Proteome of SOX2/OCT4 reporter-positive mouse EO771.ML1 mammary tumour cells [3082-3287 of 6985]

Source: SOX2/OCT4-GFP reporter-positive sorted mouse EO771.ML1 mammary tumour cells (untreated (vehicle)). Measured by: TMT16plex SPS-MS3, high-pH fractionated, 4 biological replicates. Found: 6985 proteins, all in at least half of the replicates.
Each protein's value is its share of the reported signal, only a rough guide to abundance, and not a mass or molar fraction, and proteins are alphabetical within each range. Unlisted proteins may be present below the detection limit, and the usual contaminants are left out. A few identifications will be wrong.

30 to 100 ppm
- 1110059G10Rik (Uncharacterized protein KIAA1143 homolog)
- 4922501C03Rik (Centrosomal protein of 162 kDa)
- Adat1 (tRNA-specific adenosine deaminase 1)
- Aim2 (Interferon-inducible protein AIM2)
- Ankzf1 (tRNA endonuclease ANKZF1)
- Arf5 (ADP-ribosylation factor 5)
- Armc10 (Armadillo repeat-containing protein 10)
- Arpc3 (Actin-related protein 2/3 complex subunit 3)
- Aspscr1 (Tether containing UBX domain for GLUT4)
- Atg16l1 (Autophagy-related protein 16-1)
- Atg3 (Ubiquitin-like-conjugating enzyme ATG3)
- Atp11c (Phospholipid-transporting ATPase)
- Atp6v1f (V-type proton ATPase subunit F)
- Atp9b (Phospholipid-transporting ATPase)
- Bap1 (Ubiquitin carboxyl-terminal hydrolase BAP1)
- Bccip (BRCA2 and CDKN1A-interacting protein)
- Bles03 (UPF0696 protein C11orf68 homolog)
- Brcc3 (Lys-63-specific deubiquitinase BRCC36)
- Brd8 (Bromodomain-containing protein 8)
- Bub3 (Mitotic checkpoint protein BUB3)
- Carnmt1 (Carnosine N-methyltransferase)
- Cbl (E3 ubiquitin-protein ligase CBL)
- Cc2d1a (Coiled-coil and C2 domain-containing protein 1A)
- Ccdc91 (Coiled-coil domain containing 91)
- Cdc123 (Translation initiation factor eIF2 assembly protein)
- Cdc34 (Ubiquitin-conjugating enzyme E2 R1)
- Cdk7 (Cyclin-dependent kinase 7)
- Cers2 (Ceramide synthase 2)
- Chka (Uncharacterized protein)
- Chmp2b (Charged multivesicular body protein 2b)
- Cnot4 (CCR4-NOT transcription complex subunit 4)
- Cnpy4 (Protein canopy homolog 4)
- Col4a1 (Collagen alpha-1(IV) chain)
- Cpe (Carboxypeptidase E)
- Cyth2 (Cytohesin-2)
- Dars2 (Aspartate--tRNA ligase, mitochondrial)
- Dcun1d5 (DCN1-like protein 5)
- Dennd10 (DENN domain-containing protein 10)
- Dennd3 (DENN domain-containing protein 3)
- Dhx16 (DEAH (Asp-Glu-Ala-His) box polypeptide 16)
- Dnaja3 (DnaJ homolog subfamily A member 3, mitochondrial)
- Dnajc1 (DnaJ homolog subfamily C member 1)
- Dnajc16 (DnaJ homolog subfamily C member 16)
- Dnajc21 (DnaJ homolog subfamily C member 21)
- Dscc1 (DNA replication and sister chromatid cohesion 1)
- Dtl (Denticleless protein homolog)
- Dynlrb1 (Dynein light chain roadblock)
- Eif2b2 (Translation initiation factor eIF2B subunit beta)
- Elovl1 (Elongation of very long chain fatty acids protein)
- Emc2 (ER membrane protein complex subunit 2)
- Eml2 (Echinoderm microtubule-associated protein-like 2)
- Env (Envelope polyprotein)
- Esco2 (N-acetyltransferase ESCO2)
- Fam118a (Protein FAM118A)
- Fam91a1 (Protein FAM91A1)
- Fech (Ferrochelatase, mitochondrial)
- Fkbp8 (Peptidyl-prolyl cis-trans isomerase FKBP8)
- Fundc2 (FUN14 domain-containing protein 2)
- Gabarapl2 (Gamma-aminobutyric acid receptor-associated protein-like 2)
- Gmeb2 (Glucocorticoid modulatory element-binding protein 2)
- Gmip (GEM-interacting protein)
- Gnb1 (Beta1 subnuit of GTP-binding protein)
- Gnb4 (Guanine nucleotide-binding protein subunit beta-4)
- Gpat4 (Glycerol-3-phosphate acyltransferase 4)
- Gpkow (G-patch domain and KOW motifs-containing protein)
- Grlf1 (Glucocorticoid receptor DNA binding factor 1)
- Gsk3b (Glycogen synthase kinase-3 beta)
- Gstz1 (Maleylacetoacetate isomerase)
- Gtf3c2 (General transcription factor 3C polypeptide 2)
- Gtpbp1 (GTP-binding protein 1)
- Gyg (Glycogenin)
- Hccs (Cytochrome c heme lyase)
- Hmgb3 (High mobility group box 3)
- Isg20l2 (Interferon-stimulated 20 kDa exonuclease-like 2)
- Itga7 (Integrin alpha-7)
- Itgb7 (Integrin beta-7)
- Itpk1 (Inositol-tetrakisphosphate 1-kinase)
- Katnal1 (Katanin p60 ATPase-containing subunit A-like 1)
- Katnb1 (Katanin p80 WD40 repeat-containing subunit B1)
- Kif3b (Kinesin-like protein)
- Klhdc2 (Kelch domain-containing protein 2)
- Klhl9 (BTB domain-containing protein)
- Kpna6 (Importin subunit alpha)
- Kti12 (Protein KTI12 homolog)
- Lamtor1 (Ragulator complex protein LAMTOR1)
- Lipt1 (BPL/LPL catalytic domain-containing protein)
- Lrig1 (Leucine-rich repeats and immunoglobulin-like domains protein 1)
- Lrrc41 (Leucine-rich repeat-containing protein 41)
- Lrsam1 (E3 ubiquitin-protein ligase LRSAM1)
- Lypla2 (Acyl-protein thioesterase 2)
- Malt1 (Mucosa-associated lymphoid tissue lymphoma translocation protein 1 homolog)
- Man2b1 (Alpha-mannosidase)
- Mapk9 (Mitogen-activated protein kinase)
- Mgat1 (Mannoside acetylglucosaminyltransferase 1, isoform CRA_a)
- Mical1 ([F-actin]-monooxygenase MICAL1)
- Mif (Macrophage migration inhibitory factor)
- Mrpl13 (Mrpl13 protein)
- Mrpl22 (Large ribosomal subunit protein uL22m)
- Mrpl39 (Large ribosomal subunit protein mL39)
- Mrpl45 (Large ribosomal subunit protein mL45)
- Mrps10 (Small ribosomal subunit protein uS10m)
- Mrps11 (Small ribosomal subunit protein uS11m)
- Mtmr14 (Phosphatidylinositol-3,5-bisphosphate 3-phosphatase MTMR14)
- N4bp1 (NEDD4-binding protein 1)
- Nars2 (AA_TRNA_LIGASE_II domain-containing protein)
- Ncln (BOS complex subunit NCLN)
- Ndrg3 (Protein NDRG3)
- Ndufaf2 (NADH dehydrogenase [ubiquinone] 1 alpha subcomplex assembly factor 2)
- Ndufb11 (NADH dehydrogenase [ubiquinone] 1 beta subcomplex subunit 11, mitochondrial)
- Ndufb5 (Uncharacterized protein)
- Ndufs6 (NADH dehydrogenase [ubiquinone] iron-sulfur protein 6, mitochondrial)
- Nfix (Nuclear factor 1 X-type)
- Nrbp1 (Protein kinase domain-containing protein)
- Ntn1 (Netrin-1)
- Nudt5 (ADP-sugar pyrophosphatase)
- Orc1 (Origin recognition complex subunit 1)
- Osbpl1a (Oxysterol-binding protein-related protein 1)
- Oxsr1 (MKIAA1101 protein)
- Pdcd2 (Programmed cell death 2, isoform CRA_b)
- Pdrg1 (p53 and DNA damage regulated 1, isoform CRA_d)
- Pfdn2 (Prefoldin subunit 2)
- Pfdn6 (Prefoldin subunit 6)
- Pik3c3 (Phosphatidylinositol 3-kinase catalytic subunit type 3)
- Pkn1 (Serine/threonine-protein kinase N1)
- Poglut1 (CAP10 domain-containing protein)
- Pole (DNA polymerase epsilon catalytic subunit A)
- Ppig (Peptidyl-prolyl isomerase G (Cyclophilin G))
- Ppm1a (Protein phosphatase 1A)
- Prkaca (cAMP-dependent protein kinase catalytic subunit alpha)
- Prmt7 (Protein arginine N-methyltransferase 7)
- Prpsap2 (Prpsap2 protein)
- Prxl2a (Peroxiredoxin-like 2A)
- Psmb1 (Proteasome subunit beta)
- Psmd9 (26S proteasome non-ATPase regulatory subunit 9)
- Pter (Phosphotriesterase-related protein)
- Ptpra (Receptor-type tyrosine-protein phosphatase alpha)
- Ptprs (Receptor-type tyrosine-protein phosphatase S)
- Purb (Transcriptional regulator protein Pur-beta)
- Qrich1 (Glutamine-rich protein 1)
- Rab1b (RAB1B, member RAS oncogene family, isoform CRA_c)
- Rab35 (RAB35, member RAS oncogene family)
- Rab3a (RAB3A, member RAS oncogene family, isoform CRA_a)
- Rab4a (RAB4A, member RAS oncogene family)
- Rab5if (GEL complex subunit OPTI)
- Rab8a (RAB8A, member RAS oncogene family, isoform CRA_a)
- Rad23a (UV excision repair protein RAD23 homolog A)
- Rai1 (Retinoic acid-induced protein 1)
- Ranbp10 (Ran-binding protein 10)
- Rbbp7 (WD_REPEATS_REGION domain-containing protein)
- Rbl1 (Retinoblastoma-like 1 (P107))
- Rbm14-rbm4 (Predicted gene 21992)
- Rbm5 (RNA-binding protein 5)
- Rbm7 (RNA-binding protein 7)
- Rbms2 (Scr3)
- Rcor2 (REST corepressor 2)
- Rere (Arginine-glutamic acid dipeptide repeats protein)
- Rnaseh2c (Ribonuclease H2 subunit C)
- Rpia (Ribose-5-phosphate isomerase)
- Rrs1 (Ribosome biogenesis regulatory protein)
- Sars2 (Serine--tRNA ligase, mitochondrial)
- Sestd1 (SEC14 domain and spectrin repeat-containing protein 1)
- Sgpp1 (Sphingosine-1-phosphate phosphatase 1)
- Sh3bp2 (SH3 domain-binding protein 2)
- Slc12a6 (Solute carrier family 12 member 6)
- Smap1 (Stromal membrane-associated protein 1)
- Snx17 (Sorting nexin-17)
- Spag5 (Sperm-associated antigen 5)
- Spast (Spastin)
- Spryd4 (SPRY domain-containing protein 4)
- Srcap (Snf2-related CREBBP activator protein)
- Stk38 (Serine/threonine-protein kinase 38)
- Stx8 (Syntaxin-8)
- Supt4a (MCG7669, isoform CRA_a)
- Suv39h1 (Histone-lysine N-methyltransferase SUV39H1)
- Taf5l (WD_REPEATS_REGION domain-containing protein)
- Tbcb (Tubulin-folding cofactor B)
- Tcf12 (Transcription factor 12)
- Telo2 (Telomere length regulation protein TEL2 homolog)
- Tmem165 (Putative divalent cation/proton antiporter TMEM165)
- Tmem87a (Transmembrane protein 87A)
- Tnfaip2 (Uncharacterized protein)
- Tom1l2 (TOM1-like protein 2)
- Tomm22 (Mitochondrial import receptor subunit TOM22 homolog)
- Tp53bp2 (Apoptosis-stimulating of p53 protein 2)
- Trmt112 (Multifunctional methyltransferase subunit TRM112-like protein)
- Tst (Thiosulfate sulfurtransferase)
- Txlng (Gamma-taxilin)
- Txndc12 (Thioredoxin domain-containing protein 12)
- Ube2g1 (Ubiquitin-conjugating enzyme E2 G1)
- Ube2m (NEDD8-conjugating enzyme Ubc12)
- Ubn2 (Ubinuclein-2)
- Uck2 (Uridine-cytidine kinase 2)
- Uprt (Uracil phosphoribosyltransferase homolog)
- Usp3 (Ubiquitin carboxyl-terminal hydrolase)
- Vps28 (Vacuolar protein sorting-associated protein 28 homolog)
- Wdr4 (tRNA (guanine-N(7)-)-methyltransferase non-catalytic subunit WDR4)
- Wdr6 (tRNA (34-2'-O)-methyltransferase regulator WDR6)
- Wdr7 (WD repeat-containing protein 7)
- Wdr77 (Methylosome protein WDR77)
- Wdr91 (WD repeat-containing protein 91)
- Wipi2 (WD repeat domain phosphoinositide-interacting protein 2)
- Wrnip1 (ATPase WRNIP1)
- Xlr (MCG115120, isoform CRA_a)
- Zfhx3 (Zinc finger homeobox protein 3)
- Zfyve26 (Zinc finger FYVE domain-containing protein 26)
- Zyg11b (Protein zyg-11 homolog B)